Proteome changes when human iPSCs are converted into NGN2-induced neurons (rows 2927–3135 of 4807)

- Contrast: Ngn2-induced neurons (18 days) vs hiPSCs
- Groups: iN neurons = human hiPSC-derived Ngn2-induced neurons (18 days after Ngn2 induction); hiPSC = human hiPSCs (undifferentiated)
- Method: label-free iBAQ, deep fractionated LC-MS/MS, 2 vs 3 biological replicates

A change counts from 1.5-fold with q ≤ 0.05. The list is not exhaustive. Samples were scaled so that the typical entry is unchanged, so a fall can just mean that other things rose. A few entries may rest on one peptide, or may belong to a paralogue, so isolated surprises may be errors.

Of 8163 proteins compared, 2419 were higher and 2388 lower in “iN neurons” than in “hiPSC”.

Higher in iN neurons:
RPS6KC1: 3.8x, 2/2 agree, q=0.009; PMM1: 3.8x, 2/2 agree, q=0.003; PRUNE2: 3.8x, 2/2 agree, q=0.05; NBEA: 3.8x, 2/2 agree, q=0.002; GARNL3: 3.8x, 2/2 agree, q=0.02; PLEKHA8: 3.8x, 2/2 agree, q=0.005; SLC12A2: 3.8x, 2/2 agree, q=0.0009; COX18: 3.8x, 2/2 agree, q=0.007; WDR82: 3.8x, 2/2 agree, q=0.0007; NCDN: 3.8x, 2/2 agree, q=0.0009; USP47: 3.8x, 2/2 agree, q=0.0005; BLOC1S1: 3.8x, 2/2 agree, q=0.004; NDN: 3.7x, 2/2 agree, q=0.005; ZFP82: 3.7x, 2/2 agree, q=0.02; VAT1: 3.7x, 2/2 agree, q=0.0002; CCDC186: 3.7x, 2/2 agree, q=0.05; SLC12A6: 3.7x, 2/2 agree, q=0.01; EPN2: 3.7x, 2/2 agree, q=0.001.
TXNDC15: 3.7x, 2/2 agree, q=0.02; RADIL: 3.7x, 2/2 agree, q=0.004; DMD: 3.7x, 2/2 agree, q=0.005; HDAC4: 3.7x, 2/2 agree, q=0.003; CORO1C: 3.7x, 2/2 agree, q=0.0005; BICD2: 3.7x, 2/2 agree, q=0.002; RTCA: 3.7x, 2/2 agree, q=0.009; WDR91: 3.7x, 2/2 agree, q=0.02; FN1: 3.7x, 2/2 agree, q=0.004; RFX5: 3.7x, 2/2 agree, q=0.01; NDUFS7: 3.7x, 2/2 agree, q=0.002; PLPP3: 3.7x, 2/2 agree, q=0.005; PTPRA: 3.7x, 2/2 agree, q=0.002; LRP8: 3.7x, 2/2 agree, q=0.04; ABTB2: 3.7x, 2/2 agree, q=0.009; RAB8A: 3.6x, 2/2 agree, q=0.008; NAT14: 3.6x, 2/2 agree, q=0.04; TPD52: 3.6x, 2/2 agree, q=0.002.
NISCH: 3.6x, 2/2 agree, q=0.001; MGAT5: 3.6x, 2/2 agree, q=0.05; PCBD1: 3.6x, 2/2 agree, q=0.001; ANXA2: 3.6x, 2/2 agree, q=0.0001; PCMT1: 3.6x, 2/2 agree, q=0.0003; GABARAPL2: 3.6x, 2/2 agree, q=0.0003; ARPC1A: 3.6x, 2/2 agree, q=0.0004; AGK: 3.6x, 2/2 agree, q=0.0008; ADCY5: 3.6x, 2/2 agree, q=0.02; KLC2: 3.6x, 2/2 agree, q=0.008; MTMR1: 3.6x, 2/2 agree, q=0.008; AP4E1: 3.6x, 2/2 agree, q=0.03; SCAI: 3.6x, 2/2 agree, q=0.004; GSK3A: 3.6x, 2/2 agree, q=0.003; FAM91A1: 3.6x, 2/2 agree, q=0.003; TUBA4B: 3.6x, 2/2 agree, q=0.03; MMP2: 3.6x, 2/2 agree, q=0.05; MFF: 3.6x, 2/2 agree, q=0.02.
TPGS1: 3.6x, 2/2 agree, q=0.02; TCP11L1: 3.6x, 2/2 agree, q=0.003; PAFAH1B1: 3.6x, 2/2 agree, q=0.0001; ARPIN: 3.6x, 2/2 agree, q=0.004; TMEM132A: 3.6x, 2/2 agree, q=0.03; NOL4: 3.6x, 2/2 agree, q=0.02; PHPT1: 3.6x, 2/2 agree, q=0.0007; BAG4: 3.5x, 2/2 agree, q=0.007; WIPI2: 3.5x, 2/2 agree, q=0.01; GDAP2: 3.5x, 2/2 agree, q=0.009; EPHX1: 3.5x, 2/2 agree, q=0.002; ANKRD13A: 3.5x, 2/2 agree, q=0.02; MICAL1: 3.5x, 2/2 agree, q=0.002; DOCK7: 3.5x, 2/2 agree, q=0.0004; IGSF21: 3.5x, 2/2 agree, q=0.01; PLXNB2: 3.5x, 2/2 agree, q=0.001; NRG1: 3.5x, 2/2 agree, q=0.01; SEC14L1: 3.5x, 2/2 agree, q=0.003.
MYEF2: 3.5x, 2/2 agree, q=0.001; CFL2: 3.5x, 2/2 agree, q=0.0003; RTN4: 3.5x, 2/2 agree, q=0.0002; TWF1: 3.5x, 2/2 agree, q=0.001; TMEM181: 3.5x, 2/2 agree, q=0.01; SCAF1: 3.5x, 2/2 agree, q=0.006; ATRAID: 3.5x, 2/2 agree, q=0.01; LOXL1: 3.5x, 2/2 agree, q=0.008; HSPB1: 3.5x, 2/2 agree, q=0.0008; ST3GAL2: 3.5x, 2/2 agree, q=0.03; PSMG3: 3.5x, 2/2 agree, q=0.02; VDAC3: 3.5x, 2/2 agree, q=0.0009; PFN2: 3.5x, 2/2 agree, q=0.0001; PBX1: 3.5x, 2/2 agree, q=0.009; SLC27A4: 3.5x, 2/2 agree, q=0.002; GREB1: 3.4x, 2/2 agree, q=0.03; YWHAG: 3.4x, 2/2 agree, q=0.0004; LRSAM1: 3.4x, 2/2 agree, q=0.0006.
EGLN1: 3.4x, 2/2 agree, q=0.03; SGPP1: 3.4x, 2/2 agree, q=0.02; FNDC3A: 3.4x, 2/2 agree, q=0.001; PAXBP1: 3.4x, 2/2 agree, q=0.01; TUBB2A: 3.4x, 2/2 agree, q=0.0002; FBXL15: 3.4x, 2/2 agree, q=0.005; RBSN: 3.4x, 2/2 agree, q=0.003; TDG: 3.4x, 2/2 agree, q=0.005; INTS12: 3.4x, 2/2 agree, q=0.002; VANGL2: 3.4x, 2/2 agree, q=0.007; CPNE8: 3.4x, 2/2 agree, q=0.03; MCC: 3.4x, 2/2 agree, q=0.02; UPRT: 3.4x, 2/2 agree, q=0.04; PHYHIP: 3.4x, 2/2 agree, q=0.02; LZTR1: 3.4x, 2/2 agree, q=0.01.

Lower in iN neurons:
SNRPD1: 2.8x, 2/2 agree, q=0.002; NFKB2: 2.8x, 2/2 agree, q=0.03; MAK16: 2.7x, 2/2 agree, q=0.003; ADAM17: 2.7x, 2/2 agree, q=0.009; AIMP2: 2.7x, 2/2 agree, q=0.003; YEATS4: 2.7x, 2/2 agree, q=0.006; BRPF3: 2.7x, 2/2 agree, q=0.01; HAUS5: 2.7x, 2/2 agree, q=0.01; MYH9: 2.7x, 2/2 agree, q=0.0002; ZXDC: 2.7x, 2/2 agree, q=0.03; CDC5L: 2.7x, 2/2 agree, q=0.0003.
PHF8: 2.7x, 2/2 agree, q=0.007; METAP1: 2.7x, 2/2 agree, q=0.0008; ITM2C: 2.7x, 2/2 agree, q=0.005; MED11: 2.7x, 2/2 agree, q=0.03; RPS6: 2.7x, 2/2 agree, q=0.0003; CTCF: 2.7x, 2/2 agree, q=0.003; POLR3C: 2.7x, 2/2 agree, q=0.008; CRKL: 2.7x, 2/2 agree, q=0.001; CSTF3: 2.7x, 2/2 agree, q=0.0006; PSMD4: 2.7x, 2/2 agree, q=0.0009; MRPL2: 2.7x, 2/2 agree, q=0.002.
SCAF8: 2.7x, 2/2 agree, q=0.001; DIAPH1: 2.7x, 2/2 agree, q=0.002; DEPDC1B: 2.7x, 2/2 agree, q=0.02; GLMN: 2.7x, 2/2 agree, q=0.002; UBOX5: 2.7x, 2/2 agree, q=0.02; CHPF: 2.7x, 2/2 agree, q=0.008; PLIN3: 2.7x, 2/2 agree, q=0.002; NOC3L: 2.7x, 2/2 agree, q=0.005; RPS18: 2.7x, 2/2 agree, q=0.002; PCDHB16: 2.7x, 2/2 agree, q=0.02; GTF2B: 2.7x, 2/2 agree, q=0.005.
YBX1: 2.7x, 2/2 agree, q=0.003; IARS1: 2.7x, 2/2 agree, q=0.0004; NLN: 2.7x, 2/2 agree, q=0.0003; ALG6: 2.7x, 2/2 agree, q=0.008; BAK1: 2.7x, 2/2 agree, q=0.01; ARL1: 2.7x, 2/2 agree, q=0.003; USP48: 2.7x, 2/2 agree, q=0.002; POLR3E: 2.7x, 2/2 agree, q=0.004; PWP1: 2.7x, 2/2 agree, q=0.001; KAT2A: 2.7x, 2/2 agree, q=0.03; SSB: 2.7x, 2/2 agree, q=0.001.
ELP2: 2.7x, 2/2 agree, q=0.003; LAMTOR5: 2.7x, 2/2 agree, q=0.03; LRRFIP1: 2.7x, 2/2 agree, q=0.008; CLNS1A: 2.7x, 2/2 agree, q=0.04; AASS: 2.7x, 2/2 agree, q=0.0006; GGA2: 2.7x, 2/2 agree, q=0.02; ZNF644: 2.7x, 2/2 agree, q=0.02; CIAPIN1: 2.7x, 2/2 agree, q=0.002; NTPCR: 2.7x, 2/2 agree, q=0.0009; DDX54: 2.7x, 2/2 agree, q=0.001; DCPS: 2.7x, 2/2 agree, q=0.01.
GEMIN4: 2.7x, 2/2 agree, q=0.001; LIMD1: 2.7x, 2/2 agree, q=0.003; XRCC4: 2.7x, 2/2 agree, q=0.002; RRP1B: 2.7x, 2/2 agree, q=0.0008; XRCC1: 2.7x, 2/2 agree, q=0.002; ZNF92: 2.7x, 2/2 agree, q=0.04; EP300: 2.7x, 2/2 agree, q=0.003; RPS3: 2.6x, 2/2 agree, q=0.0002; EXOSC10: 2.6x, 2/2 agree, q=0.002; AK2: 2.6x, 2/2 agree, q=0.0005; STEEP1: 2.6x, 2/2 agree, q=0.02.
PAFAH2: 2.6x, 2/2 agree, q=0.01; RBM26: 2.6x, 2/2 agree, q=0.0007; CMC2: 2.6x, 2/2 agree, q=0.04; HDGF: 2.6x, 2/2 agree, q=0.0009; NSRP1: 2.6x, 2/2 agree, q=0.01; RRP12: 2.6x, 2/2 agree, q=0.002; ENSA: 2.6x, 2/2 agree, q=0.001; NADK: 2.6x, 2/2 agree, q=0.02; ZC3H14: 2.6x, 2/2 agree, q=0.0008; GTF2F2: 2.6x, 2/2 agree, q=0.002; KIAA1217: 2.6x, 2/2 agree, q=0.02.
PTMA: 2.6x, 2/2 agree, q=0.006; RBM17: 2.6x, 2/2 agree, q=0.0007; BCAM: 2.6x, 2/2 agree, q=0.004; BOLA1: 2.6x, 2/2 agree, q=0.04; TCEAL4: 2.6x, 2/2 agree, q=0.01; EIF3E: 2.6x, 2/2 agree, q=0.0003; MTA3: 2.6x, 2/2 agree, q=0.02; LDHB: 2.6x, 2/2 agree, q=0.001; UBE2G2: 2.6x, 2/2 agree, q=0.006; RIPK1: 2.6x, 2/2 agree, q=0.008; PAK4: 2.6x, 2/2 agree, q=0.001.
TIMM8A: 2.6x, 2/2 agree, q=0.02; EBNA1BP2: 2.6x, 2/2 agree, q=0.002; VSNL1: 2.6x, 2/2 agree, q=0.02; SELENOK: 2.6x, 2/2 agree, q=0.03; PXN: 2.6x, 2/2 agree, q=0.001; TAF5: 2.6x, 2/2 agree, q=0.01; CHORDC1: 2.6x, 2/2 agree, q=0.0005; FAM98A: 2.6x, 2/2 agree, q=0.02; KCTD15: 2.6x, 2/2 agree, q=0.04; ZW10: 2.6x, 2/2 agree, q=0.0007; H2BC11: 2.6x, 2/2 agree, q=0.005.
NXT1: 2.6x, 2/2 agree, q=0.02; DNAJC7: 2.6x, 2/2 agree, q=0.001; PRKCQ: 2.6x, 2/2 agree, q=0.02; SEC13: 2.6x, 2/2 agree, q=0.002; TIMMDC1: 2.6x, 2/2 agree, q=0.02.